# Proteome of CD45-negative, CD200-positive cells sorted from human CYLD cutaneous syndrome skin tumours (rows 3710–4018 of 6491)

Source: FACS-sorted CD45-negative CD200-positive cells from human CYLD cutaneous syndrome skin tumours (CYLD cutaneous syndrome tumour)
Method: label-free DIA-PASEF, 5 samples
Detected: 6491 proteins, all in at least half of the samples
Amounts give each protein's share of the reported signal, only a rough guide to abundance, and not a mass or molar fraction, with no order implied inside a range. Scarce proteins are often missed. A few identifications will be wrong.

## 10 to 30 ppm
AAK1 – AP2-associated protein kinase 1
AARSD1 – Alanyl-tRNA editing protein Aarsd1
ABCB1 – ATP-dependent translocase ABCB1
ABCB6 – ATP-binding cassette sub-family B member 6
ACACA – Acetyl-CoA carboxylase 1
ACSL5 – Long-chain-fatty-acid--CoA ligase 5
ACTR10 – Actin-related protein 10
ACYP1 – Acylphosphatase-1
ADISSP – Adipose-secreted signaling protein
AGAP1 – Arf-GAP with GTPase, ANK repeat and PH domain-containing protein 1
AKT2 – RAC-beta serine/threonine-protein kinase
ALDH1L2 – Mitochondrial 10-formyltetrahydrofolate dehydrogenase
ALG5 – Dolichyl-phosphate beta-glucosyltransferase
AMFR – E3 ubiquitin-protein ligase AMFR
AMOTL1 – Angiomotin-like protein 1
ANKHD1 – Ankyrin repeat and KH domain-containing protein 1
ANKS1A – Ankyrin repeat and SAM domain-containing protein 1A
AP1S2 – AP-1 complex subunit sigma-2
APOL2 – Apolipoprotein L2
ARHGAP21 – Rho GTPase-activating protein 21
ARHGEF1 – Rho guanine nucleotide exchange factor 1
ARHGEF11 – Rho guanine nucleotide exchange factor 11
ARIH1 – E3 ubiquitin-protein ligase ARIH1
ARL1 – ADP-ribosylation factor-like protein 1
ARMCX3 – Armadillo repeat-containing X-linked protein 3
ARMT1 – Damage-control phosphatase ARMT1
ASCC3 – Activating signal cointegrator 1 complex subunit 3
ATP6V1F – V-type proton ATPase subunit F
BBX – HMG box transcription factor BBX
BCAM – Basal cell adhesion molecule
BCL2L1 – Bcl-2-like protein 1
BRD8 – Bromodomain-containing protein 8
C2CD5 – C2 domain-containing protein 5
C3 – Complement C3
CASP3 – Caspase-3
CCDC71 – Coiled-coil domain-containing protein 71
CCDC86 – Coiled-coil domain-containing protein 86
CD70 – CD70 antigen
CDC23 – Cell division cycle protein 23 homolog
CDS1 – Phosphatidate cytidylyltransferase 1
CFDP1 – Craniofacial development protein 1
CHD8 – Chromodomain-helicase-DNA-binding protein 8
CHMP6 – Charged multivesicular body protein 6
CIAO2B – Cytosolic iron-sulfur assembly component 2B
CIT – Citron Rho-interacting kinase
CLASP1 – CLIP-associating protein 1
CLCN6 – H(+)/Cl(-) exchange transporter 6
CLN5 – Bis(monoacylglycero)phosphate synthase CLN5
CNOT6L – CCR4-NOT transcription complex subunit 6-like
CNPY3 – Protein canopy homolog 3
COA1 – Cytochrome c oxidase assembly factor 1 homolog
COMMD3 – COMM domain-containing protein 3
COX7C – Cytochrome c oxidase subunit 7C, mitochondrial
CRAT – Carnitine O-acetyltransferase
CSTA – Cystatin-A
CTBS – Di-N-acetylchitobiase
CTPS2 – CTP synthase 2
CTSS – Cathepsin S
CWC27 – Spliceosome-associated protein CWC27 homolog
CYP4X1 – Cytochrome P450 4X1
DCAF5 – DDB1- and CUL4-associated factor 5
DDR1 – Epithelial discoidin domain-containing receptor 1
DDX31 – ATP-dependent DNA helicase DDX31
DDX56 – Probable ATP-dependent RNA helicase DDX56
DHRS11 – Dehydrogenase/reductase SDR family member 11
DIS3L2 – DIS3-like exonuclease 2
DNAJC2 – DnaJ homolog subfamily C member 2
DPCD – Protein DPCD
DR1 – Protein Dr1
DSC1 – Desmocollin-1
DUS2 – tRNA-dihydrouridine(20) synthase [NAD(P)+]-like
DVL3 – Segment polarity protein dishevelled homolog DVL-3
ECSIT – Evolutionarily conserved signaling intermediate in Toll pathway, mitochondrial
EIF2D – Eukaryotic translation initiation factor 2D
ELAC2 – Zinc phosphodiesterase ELAC protein 2
ELF2 – ETS-related transcription factor Elf-2
EML4 – Echinoderm microtubule-associated protein-like 4
EN1 – Homeobox protein engrailed-1
EPHB4 – Ephrin type-B receptor 4
ERBIN – Erbin
ERCC3 – General transcription and DNA repair factor IIH helicase/translocase subunit XPB
EVPL – Envoplakin
EXD2 – Exonuclease 3'-5' domain-containing protein 2
EXOC5 – Exocyst complex component 5
EXOSC1 – Exosome complex component CSL4
FAM171A1 – Protein FAM171A1
FAM234A – Protein FAM234A
FAM241B – Protein FAM241B
FAM91A1 – Protein FAM91A1
FASTKD2 – FAST kinase domain-containing protein 2, mitochondrial
FASTKD5 – FAST kinase domain-containing protein 5, mitochondrial
FBXL8 – F-box/LRR-repeat protein 8
FIZ1 – Flt3-interacting zinc finger protein 1
FRK – Tyrosine-protein kinase FRK
GATB – Glutamyl-tRNA(Gln) amidotransferase subunit B, mitochondrial
GCSH – Glycine cleavage system H protein, mitochondrial
GGCX – Vitamin K-dependent gamma-carboxylase
GGT1 – Glutathione hydrolase 1 proenzyme
GNPDA2 – Glucosamine-6-phosphate deaminase 2
GPATCH1 – G patch domain-containing protein 1
GPRIN3 – G protein-regulated inducer of neurite outgrowth 3
GPS2 – G protein pathway suppressor 2
GRAMD2B – GRAM domain-containing protein 2B
GRIPAP1 – GRIP1-associated protein 1
GRWD1 – Glutamate-rich WD repeat-containing protein 1
GTF2F2 – General transcription factor IIF subunit 2
HACL1 – 2-hydroxyacyl-CoA lyase 1
HBS1L – HBS1-like protein
HGH1 – Protein HGH1 homolog
HMGA1 – High mobility group protein HMG-I/HMG-Y
HSD17B11 – Estradiol 17-beta-dehydrogenase 11
HSD17B7 – 3-keto-steroid reductase/17-beta-hydroxysteroid dehydrogenase 7
HSPG2 – Basement membrane-specific heparan sulfate proteoglycan core protein
IFI35 – Interferon-induced 35 kDa protein
IGHA1 – Immunoglobulin heavy constant alpha 1
IGLC2/IGLC3 – Immunoglobulin lambda constant 2
IKBKB – Inhibitor of nuclear factor kappa-B kinase subunit beta
INO80C – INO80 complex subunit C
INTS7 – Integrator complex subunit 7
INTS9 – Integrator complex subunit 9
IPO8 – Importin-8
IRF3 – Interferon regulatory factor 3
ITPR2 – Inositol 1,4,5-trisphosphate-gated calcium channel ITPR2
KIF1B – Kinesin-like protein KIF1B
KPNA5/KPNA6/KPNA1 – Importin subunit alpha-6
LAMC1 – Laminin subunit gamma-1
LEF1 – Lymphoid enhancer-binding factor 1
LIMS1 – LIM and senescent cell antigen-like-containing domain protein 1
LMO7 – LIM domain only protein 7
LRRC41 – Leucine-rich repeat-containing protein 41
LRRC8A – Volume-regulated anion channel subunit LRRC8A
LUZP1 – Leucine zipper protein 1
M6PR – Cation-dependent mannose-6-phosphate receptor
MARS2 – Methionine--tRNA ligase, mitochondrial
MCM4 – DNA replication licensing factor MCM4
MED24 – Mediator of RNA polymerase II transcription subunit 24
MEST – Mesoderm-specific transcript homolog protein
MGMT – Methylated-DNA--protein-cysteine methyltransferase
MLLT1 – Protein ENL
MON2 – Protein MON2 homolog
MPHOSPH10 – U3 small nucleolar ribonucleoprotein protein MPP10
MPZL1 – Myelin protein zero-like protein 1
MRPL34 – Large ribosomal subunit protein bL34m
MRPL48 – Large ribosomal subunit protein mL48
MRPL49 – Large ribosomal subunit protein mL49
MRPS14 – Small ribosomal subunit protein uS14m
MSL1 – Male-specific lethal 1 homolog
MTFMT – Methionyl-tRNA formyltransferase, mitochondrial
MTM1 – Myotubularin
MVP – Major vault protein
MYO5C – Unconventional myosin-Vc
NCK1 – SH2/SH3 adapter protein NCK1
NCOA1 – Nuclear receptor coactivator 1
NEMF – Ribosome quality control complex subunit NEMF
NF2 – Merlin
NFATC1 – Nuclear factor of activated T-cells, cytoplasmic 1
NFIC – Nuclear factor 1 C-type
NFU1 – NFU1 iron-sulfur cluster scaffold homolog, mitochondrial
NKIRAS2 – NF-kappa-B inhibitor-interacting Ras-like protein 2
NMRAL1 – NmrA-like family domain-containing protein 1
NR2F2 – COUP transcription factor 2
NR3C1 – Glucocorticoid receptor
NRDC – Nardilysin
NRDE2 – Nuclear exosome regulator NRDE2
NSL1 – Kinetochore-associated protein NSL1 homolog
NT5DC1 – 5'-nucleotidase domain-containing protein 1
NUB1 – NEDD8 ultimate buster 1
NUFIP2 – FMR1-interacting protein NUFIP2
NUP42 – Nucleoporin NUP42
OCRL – Inositol polyphosphate 5-phosphatase OCRL
ODF2 – Outer dense fiber protein 2
OPHN1 – Oligophrenin-1
ORC5 – Origin recognition complex subunit 5
PAK1 – Serine/threonine-protein kinase PAK 1
PANK4 – 4'-phosphopantetheine phosphatase
PARP12 – Protein mono-ADP-ribosyltransferase PARP12
PBX1 – Pre-B-cell leukemia transcription factor 1
PELO – Protein pelota homolog
PHF12 – PHD finger protein 12
PHF23 – PHD finger protein 23
PHF8 – Histone lysine demethylase PHF8
PHKA2 – Phosphorylase b kinase regulatory subunit alpha, liver isoform
PHKB – Phosphorylase b kinase regulatory subunit beta
PHYHD1 – Phytanoyl-CoA dioxygenase domain-containing protein 1
PIK3C3 – Phosphatidylinositol 3-kinase catalytic subunit type 3
PKD2 – Polycystin-2
PKN2 – Serine/threonine-protein kinase N2
PLCB3 – 1-phosphatidylinositol 4,5-bisphosphate phosphodiesterase beta-3
PLSCR3 – Phospholipid scramblase 3
PLXNB1 – Plexin-B1
PMF1 – Polyamine-modulated factor 1
PNPLA4 – Patatin-like phospholipase domain-containing protein 4
POGLUT2 – Protein O-glucosyltransferase 2
POLR2G – DNA-directed RNA polymerase II subunit RPB7
POLR3B – DNA-directed RNA polymerase III subunit RPC2
POLR3C – DNA-directed RNA polymerase III subunit RPC3
PPFIA1 – Liprin-alpha-1
PPP2R5A – Serine/threonine-protein phosphatase 2A 56 kDa regulatory subunit alpha isoform
PPP5C – Serine/threonine-protein phosphatase 5
PRDM10 – PR domain zinc finger protein 10
PRKAG1 – 5'-AMP-activated protein kinase subunit gamma-1
PTPN13 – Tyrosine-protein phosphatase non-receptor type 13
QPRT – Nicotinate-nucleotide pyrophosphorylase [carboxylating]
RAB29 – Ras-related protein Rab-7L1
RAB2B – Ras-related protein Rab-2B
RABGGTA – Geranylgeranyl transferase type-2 subunit alpha
RABIF – Guanine nucleotide exchange factor MSS4
RAI1 – Retinoic acid-induced protein 1
RALBP1 – RalA-binding protein 1
RANBP10 – Ran-binding protein 10
RARS2 – Probable arginine--tRNA ligase, mitochondrial
RCCD1 – RCC1 domain-containing protein 1
REL – Proto-oncogene c-Rel
RELB – Transcription factor RelB
RHOC – Rho-related GTP-binding protein RhoC
RIOX2 – Ribosomal oxygenase 2
RNASEH2C – Ribonuclease H2 subunit C
RNF114 – E3 ubiquitin-protein ligase RNF114
RPS19BP1 – Active regulator of SIRT1
RRM2B – Ribonucleoside-diphosphate reductase subunit M2 B
S100A4 – Protein S100-A4
SAMHD1 – Deoxynucleoside triphosphate triphosphohydrolase SAMHD1
SCAF11 – Protein SCAF11
SDAD1 – Protein SDA1 homolog
SEC14L2 – SEC14-like protein 2
SEC24A – Protein transport protein Sec24A
SELENON – Selenoprotein N
SENP1 – Sentrin-specific protease 1
SERPING1 – Plasma protease C1 inhibitor
SESN3 – Sestrin-3
SIAE – Sialate O-acetylesterase
SIRT2 – NAD-dependent protein deacetylase sirtuin-2
SLC12A4 – Solute carrier family 12 member 4
SLC14A1 – Urea transporter 1
SLC35F6 – Solute carrier family 35 member F6
SLC37A4 – Glucose-6-phosphate exchanger SLC37A4
SLC44A1 – Choline transporter-like protein 1
SLMAP – Sarcolemmal membrane-associated protein
SMAP1 – Stromal membrane-associated protein 1
SMC6 – Structural maintenance of chromosomes protein 6
SMG1 – Serine/threonine-protein kinase SMG1
SMYD3 – Histone-lysine N-methyltransferase SMYD3
SNAPIN – SNARE-associated protein Snapin
SRBD1 – S1 RNA-binding domain-containing protein 1
SREK1 – Splicing regulatory glutamine/lysine-rich protein 1
SRR – Serine racemase
STAM2 – Signal transducing adapter molecule 2
STK24 – Serine/threonine-protein kinase 24
STX5 – Syntaxin-5
SUMO2 – Small ubiquitin-related modifier 2
SYF2 – Pre-mRNA-splicing factor SYF2
SYNPO – Synaptopodin
TADA1 – Transcriptional adapter 1
TCF20 – Transcription factor 20
TERF2 – Telomeric repeat-binding factor 2
TFAP4 – Transcription factor AP-4
TFCP2 – Alpha-globin transcription factor CP2
TGFBRAP1 – Transforming growth factor-beta receptor-associated protein 1
THTPA – Thiamine-triphosphatase
THUMPD3 – tRNA (guanine(6)-N(2))-methyltransferase THUMP3
TM9SF4 – Transmembrane 9 superfamily member 4
TMBIM1 – Protein lifeguard 3
TMEM209 – Transmembrane protein 209
TMEM214 – Transmembrane protein 214
TMEM223 – Transmembrane protein 223
TMEM94 – Transmembrane protein 94
TNS2 – Tensin-2
TOE1 – Target of EGR1 protein 1
TOMM20 – Mitochondrial import receptor subunit TOM20 homolog
TOR1A – Torsin-1A
TPD52 – Tumor protein D52
TPP2 – Tripeptidyl-peptidase 2
TRABD – TraB domain-containing protein
TRAPPC13 – Trafficking protein particle complex subunit 13
TRIM33 – E3 ubiquitin-protein ligase TRIM33
TRIM47 – E3 ubiquitin-protein ligase TRIM47
TRIOBP – TRIO and F-actin-binding protein
TSC2 – Tuberin
TSR1 – Pre-rRNA-processing protein TSR1 homolog
TTC13 – Tetratricopeptide repeat protein 13
TTC38 – Tetratricopeptide repeat protein 38
TXLNA – Alpha-taxilin
UBA5 – Ubiquitin-like modifier-activating enzyme 5
UBAP1 – Ubiquitin-associated protein 1
UBR7 – Putative E3 ubiquitin-protein ligase UBR7
UQCC3 – Ubiquinol-cytochrome-c reductase complex assembly factor 3
URB1 – Nucleolar pre-ribosomal-associated protein 1
UTP6 – U3 small nucleolar RNA-associated protein 6 homolog
UVRAG – UV radiation resistance-associated gene protein
VCAN – Versican core protein
VGLL4 – Transcription cofactor vestigial-like protein 4
VPS52 – Vacuolar protein sorting-associated protein 52 homolog
WASH3P/WASH2P – Putative WAS protein family homolog 3
WASHC3 – WASH complex subunit 3
WDFY1 – WD repeat and FYVE domain-containing protein 1
WDR44 – WD repeat-containing protein 44
WNK2 – Serine/threonine-protein kinase WNK2
XPO4 – Exportin-4
ZC3HAV1L – Zinc finger CCCH-type antiviral protein 1-like
ZC3HC1 – Zinc finger C3HC-type protein 1
ZFPL1 – Zinc finger protein-like 1
ZFTRAF1 – Zinc finger TRAF-type-containing protein 1
ZFYVE21 – Zinc finger FYVE domain-containing protein 21
ZMYM2 – Zinc finger MYM-type protein 2
ZNF143 – Zinc finger protein 143
ZNF24 – Zinc finger protein 24
ZNF292 – Zinc finger protein 292
ZNF346 – Zinc finger protein 346
ZNF579 – Zinc finger protein 579